Title: Danio rerio gstk4 glutathione S-transferase kappa 1

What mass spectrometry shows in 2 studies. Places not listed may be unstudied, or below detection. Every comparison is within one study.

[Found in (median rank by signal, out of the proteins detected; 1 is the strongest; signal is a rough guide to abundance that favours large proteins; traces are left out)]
ventricle — #1500 of 5000 (1 study)
atrium — #1900 of 5300 (1 study)

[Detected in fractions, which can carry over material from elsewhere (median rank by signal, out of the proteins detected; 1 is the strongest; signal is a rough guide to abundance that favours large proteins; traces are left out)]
skeletal muscle, mitochondria — #320 of 1100 (1 study)